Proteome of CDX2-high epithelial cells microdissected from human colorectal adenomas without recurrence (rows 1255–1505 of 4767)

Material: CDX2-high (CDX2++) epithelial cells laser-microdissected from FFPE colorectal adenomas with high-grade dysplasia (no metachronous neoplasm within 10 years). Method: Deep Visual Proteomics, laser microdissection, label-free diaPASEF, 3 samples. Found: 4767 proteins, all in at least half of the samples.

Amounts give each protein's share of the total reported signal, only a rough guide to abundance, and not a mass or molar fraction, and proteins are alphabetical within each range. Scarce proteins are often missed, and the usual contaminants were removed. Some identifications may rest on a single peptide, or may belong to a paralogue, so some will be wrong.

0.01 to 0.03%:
Gene,Protein
ABCF1,ATP-binding cassette sub-family F member 1
ACAD9,"Complex I assembly factor ACAD9, mitochondrial"
ACO1,Cytoplasmic aconitate hydratase
ACOT9,"Acyl-coenzyme A thioesterase 9, mitochondrial"
ACTL6A,Actin-like protein 6A
ADH5,Alcohol dehydrogenase class-3
ADK,Adenosine kinase
AGA,N(4)-(beta-N-acetylglucosaminyl)-L-asparaginase
AGMAT,"Guanidino acid hydrolase, mitochondrial"
AIMP1,Aminoacyl tRNA synthase complex-interacting multifunctional protein 1
ANKS4B,Ankyrin repeat and SAM domain-containing protein 4B
AP1G1,AP-1 complex subunit gamma-1
APOA4,Apolipoprotein A-IV
APOBR,Apolipoprotein B receptor
ARFGAP2,ADP-ribosylation factor GTPase-activating protein 2
ARFIP2,ADP ribosylation factor interacting protein 2
ARL1,ADP-ribosylation factor-like protein 1
ATE1,Arginyl-tRNA--protein transferase 1
ATP6V0D1,V-type proton ATPase subunit d 1
ATP6V1B2,"V-type proton ATPase subunit B, brain isoform"
ATP6V1E1,V-type proton ATPase subunit E 1
B3GNT6,"Acetylgalactosaminyl-O-glycosyl-glycoprotein beta-1,3-N-acetylglucosaminyltransferase"
BANF1,Barrier-to-autointegration factor
BAZ1B,Tyrosine-protein kinase BAZ1B
BCAR1,Breast cancer anti-estrogen resistance protein 1
BCAS2,Pre-mRNA-splicing factor SPF27
BCAT2,Branched-chain-amino-acid aminotransferase
BLOC1S2,Biogenesis of lysosome-related organelles complex 1 subunit 2
BOLA2,BolA-like protein 2
BZW2,eIF5-mimic protein 1
CAPZA2,F-actin-capping protein subunit alpha-2
CASP3,Caspase-3
CCDC9,Coiled-coil domain-containing protein 9
CD2AP,CD2-associated protein
CD46,Membrane cofactor protein
CDKN2AIP,CDKN2A-interacting protein
CIT,Citron Rho-interacting kinase
CLTB,Clathrin light chain B
CMAS,N-acylneuraminate cytidylyltransferase
CNN3,Calponin-3
COASY,Bifunctional coenzyme A synthase
COLGALT1,Procollagen galactosyltransferase 1
COX7A2L,"Cytochrome c oxidase subunit 7A2-like, mitochondrial"
CSDE1,Cold shock domain-containing protein E1
CSNK1A1,non-specific serine/threonine protein kinase
CSTF2T,Cleavage stimulation factor subunit 2 tau variant
CSTF3,Cleavage stimulation factor subunit 3
CTNNA2,Catenin alpha-2
CTSZ,Cathepsin Z
CYC1,"Cytochrome c1, heme protein, mitochondrial"
DES,Desmin
DHRS3,Short-chain dehydrogenase/reductase 3
DHRS4L1,Putative dehydrogenase/reductase SDR family member 4-like 1
DLG1,Disks large homolog 1
DMBT1,Scavenger receptor cysteine-rich domain-containing protein DMBT1
DPH1,2-(3-amino-3-carboxypropyl)histidine synthase subunit 1
DPYSL3,Dihydropyrimidinase-related protein 3
EEF1E1,Eukaryotic translation elongation factor 1 epsilon-1
EIF1,Eukaryotic translation initiation factor 1
EIF3G,Eukaryotic translation initiation factor 3 subunit G
EMC8,ER membrane protein complex subunit 8
EPS8L3,Epidermal growth factor receptor kinase substrate 8-like protein 3
ERAP2,Endoplasmic reticulum aminopeptidase 2
FERMT1,Fermitin family homolog 1
FHL2,
FKBP1A,Peptidyl-prolyl cis-trans isomerase FKBP1A
FLOT2,Flotillin-2
FMC1,Protein FMC1 homolog
FTSJ3,pre-rRNA 2'-O-ribose RNA methyltransferase FTSJ3
GADD45GIP1,Large ribosomal subunit protein mL64
GAK,Cyclin-G-associated kinase
GALNT2,Polypeptide N-acetylgalactosaminyltransferase 2
GARS1,Glycine--tRNA ligase
GCA,Grancalcin
GHITM,Growth hormone-inducible transmembrane protein
GNG12,Guanine nucleotide-binding protein G(I)/G(S)/G(O) subunit gamma-12
GOLGB1,Golgin subfamily B member 1
GPX1,Glutathione peroxidase 1
GRSF1,G-rich sequence factor 1
GSKIP,GSK3B-interacting protein
GTF2F2,General transcription factor IIF subunit 2
H1-0,Histone H1.0
H2AC20,Histone H2A type 2-C
H3C1,Histone H3.1
H4C7,Histone H4-like protein type G
HEBP2,Heme-binding protein 2
HK2,Hexokinase-2
HMGB3,High mobility group protein B3
HNRNPA0,Heterogeneous nuclear ribonucleoprotein A0
HNRNPH2,Heterogeneous nuclear ribonucleoprotein H2
HNRNPUL1,Heterogeneous nuclear ribonucleoprotein U-like protein 1
HPX,Hemopexin
HSD17B12,Very-long-chain 3-oxoacyl-CoA reductase
HSPBP1,Hsp70-binding protein 1
HTATIP2,Protein HTATIP2
HTRA3,Serine protease HTRA3
HUWE1,E3 ubiquitin-protein ligase HUWE1
IBA57,"Iron-sulfur cluster assembly factor IBA57, mitochondrial"
IDH3B,"Isocitrate dehydrogenase [NAD] subunit beta, mitochondrial"
IFI35,Interferon-induced 35 kDa protein
IGBP1,Immunoglobulin-binding protein 1
INTS2,Integrator complex subunit 2
ITLN1,Intelectin-1
ITPR3,"Inositol 1,4,5-trisphosphate-gated calcium channel ITPR3"
KIAA1217,Sickle tail protein homolog
KIF13B,Kinesin-like protein KIF13B
KLC4,Kinesin light chain 4
LAGE3,EKC/KEOPS complex subunit LAGE3
LAMTOR1,Ragulator complex protein LAMTOR1
LARP1,La-related protein 1
LGALS1,Galectin-1
LRP1,Prolow-density lipoprotein receptor-related protein 1
LSM2,U6 snRNA-associated Sm-like protein LSm2
LSM4,U6 snRNA-associated Sm-like protein LSm4
LSR,Lipolysis-stimulated lipoprotein receptor
LYPLA2,Acyl-protein thioesterase 2
MACROH2A2,Core histone macro-H2A.2
MAD2L1,Mitotic spindle assembly checkpoint protein MAD2A
MAGOH,Protein mago nashi homolog
MCM4,DNA replication licensing factor MCM4
MCM6,DNA replication licensing factor MCM6
MFSD10,Major facilitator superfamily domain-containing protein 10
MIX23,Protein MIX23
MMP14,Matrix metalloproteinase-14
MRPL13,Large ribosomal subunit protein uL13m
MRPL15,Large ribosomal subunit protein uL15m
MRPL24,Large ribosomal subunit protein uL24m
MRPL43,Large ribosomal subunit protein mL43
MRPL9,Large ribosomal subunit protein bL9m
MRPS24,Small ribosomal subunit protein uS3m
MRPS28,Mitochondrial ribosomal protein S28
MRPS34,Small ribosomal subunit protein mS34
MRTO4,mRNA turnover protein 4 homolog
MTA2,Metastasis-associated protein MTA2
MTREX,Exosome RNA helicase MTR4
MYDGF,Myeloid-derived growth factor
MYL4,Myosin light chain 4
MYOF,Myoferlin
NDRG2,Protein NDRG2
NDUFA2,NADH dehydrogenase [ubiquinone] 1 alpha subcomplex subunit 2
NDUFB8,"NADH dehydrogenase [ubiquinone] 1 beta subcomplex subunit 8, mitochondrial"
NHP2,H/ACA ribonucleoprotein complex subunit 2
NOXO1,NADPH oxidase organizer 1
NPTN,Neuroplastin
NSFL1C,NSFL1 cofactor p47
NTPCR,"Chromosome 1 open reading frame 57, isoform CRA_a"
NUDC,Nuclear migration protein nudC
NUDT4,Diphosphoinositol polyphosphate phosphohydrolase 2
NUP107,Nuclear pore complex protein Nup107
NUP160,Nuclear pore complex protein Nup160
NUP210,Nuclear pore membrane glycoprotein 210
NUP35,Nucleoporin NUP35
NUP98,Nuclear pore complex protein Nup98-Nup96
OTOL1,Otolin-1
PAIP1,Polyadenylate-binding protein-interacting protein 1
PAK2,Serine/threonine-protein kinase PAK 2
PAPSS2,Bifunctional 3'-phosphoadenosine 5'-phosphosulfate synthase 2
PARL,"Presenilin-associated rhomboid-like protein, mitochondrial"
PDE12,"2',5'-phosphodiesterase 12"
PFAS,Phosphoribosylformylglycinamidine synthase
PFKP,"ATP-dependent 6-phosphofructokinase, platelet type"
PGP,Glycerol-3-phosphate phosphatase
PLAA,Phospholipase A-2-activating protein
PLEKHG2,Pleckstrin homology domain-containing family G member 2
PLOD3,Multifunctional procollagen lysine hydroxylase and glycosyltransferase LH3
PNP,Purine nucleoside phosphorylase
POC1B-GALNT4,Polypeptide N-acetylgalactosaminyltransferase
POLR1E,DNA-directed RNA polymerase I subunit RPA49
POTEJ,POTE ankyrin domain family member J
PPP1CB,Serine/threonine-protein phosphatase PP1-beta catalytic subunit
PPP1CC,Serine/threonine-protein phosphatase PP1-gamma catalytic subunit
PPP2R2A,Serine/threonine-protein phosphatase 2A 55 kDa regulatory subunit B alpha isoform
PPT1,Palmitoyl-protein thioesterase 1
PRPF31,U4/U6 small nuclear ribonucleoprotein Prp31
PSMB3,Proteasome subunit beta type-3
PSMC2,26S proteasome regulatory subunit 7
PSMD6,26S proteasome non-ATPase regulatory subunit 6
PSMD7,26S proteasome non-ATPase regulatory subunit 7
PSMD8,26S proteasome non-ATPase regulatory subunit 8
PTPN11,Tyrosine-protein phosphatase non-receptor type 11
PUF60,Poly(U)-binding-splicing factor PUF60
PUS1,Pseudouridylate synthase 1 homolog
PUS7,Pseudouridylate synthase 7 homolog
PYCR1,"Pyrroline-5-carboxylate reductase 1, mitochondrial"
QDPR,Dihydropteridine reductase
RAB2B,Ras-related protein Rab-2B
RAD50,DNA repair protein RAD50
RANBP2,E3 SUMO-protein ligase RanBP2
RAP1B,"RAP1B, member of RAS oncogene family"
RAVER1,Ribonucleoprotein PTB-binding 1
RBX1,E3 ubiquitin-protein ligase RBX1
REEP5,Receptor expression-enhancing protein 5
RHOT2,Mitochondrial Rho GTPase 2
RPA2,Replication protein A 32 kDa subunit
RPL30,Large ribosomal subunit protein eL30
RPL36,Large ribosomal subunit protein eL36
RPS6KA3,Ribosomal protein S6 kinase alpha-3
SACM1L,Phosphatidylinositol-3-phosphatase SAC1
SAFB,Scaffold attachment factor B1
SDC1,Syndecan-1
SF3A1,Splicing factor 3A subunit 1
SH3BGRL,Adapter SH3BGRL
SH3GL1,Endophilin-A2
SIAE,Sialate O-acetylesterase
SIGMAR1,Sigma non-opioid intracellular receptor 1
SLC25A10,Solute carrier family 25 member 10
SLC25A12,"Electrogenic aspartate/glutamate antiporter SLC25A12, mitochondrial"
SLC27A4,Long-chain fatty acid transport protein 4
SLC35B2,Adenosine 3'-phospho 5'-phosphosulfate transporter 1
SNRNP70,U1 small nuclear ribonucleoprotein 70 kDa
SON,Protein SON
SPCS3,Signal peptidase complex subunit 3
SPINT1,Kunitz-type protease inhibitor 1
SRC,Proto-oncogene tyrosine-protein kinase Src
SRM,Spermidine synthase
SRP68,Signal recognition particle subunit SRP68
SRPRB,Signal recognition particle receptor subunit beta
SRRT,Serrate RNA effector molecule homolog
STAT1,Signal transducer and activator of transcription 1-alpha/beta
SULT1B1,Sulfotransferase 1B1
TEX264,Testis-expressed protein 264
TFCP2L1,Transcription factor CP2-like protein 1
TGFBI,Transforming growth factor-beta-induced protein ig-h3
THEM6,Protein THEM6
TMEM43,Transmembrane protein 43
TNKS1BP1,182 kDa tankyrase-1-binding protein
TNPO1,Transportin-1
TOP2B,DNA topoisomerase 2-beta
TOR4A,Torsin-4A
TPT1,Translationally-controlled tumor protein
TRAPPC3,Trafficking protein particle complex subunit
TRIM23,E3 ubiquitin-protein ligase TRIM23
TRIM25,E3 ubiquitin/ISG15 ligase TRIM25
TSG101,Tumor susceptibility gene 101 protein
TSN,Translin
TTC38,Tetratricopeptide repeat protein 38
TXNL1,Thioredoxin-like protein 1
UBR4,E3 ubiquitin-protein ligase UBR4
UFC1,Ubiquitin-fold modifier-conjugating enzyme 1
UMPS,Uridine 5'-monophosphate synthase
UNC45A,Protein unc-45 homolog A
USP14,Ubiquitin carboxyl-terminal hydrolase 14
VAMP8,Vesicle associated membrane protein 8
WASL,Actin nucleation-promoting factor WASL
WDR36,WD repeat-containing protein 36
WRNIP1,ATPase WRNIP1
XPO1,Exportin-1
XPO7,Exportin-7
YARS1,"Tyrosine--tRNA ligase, cytoplasmic"
YIF1B,Protein YIF1B
ZNF326,DBIRD complex subunit ZNF326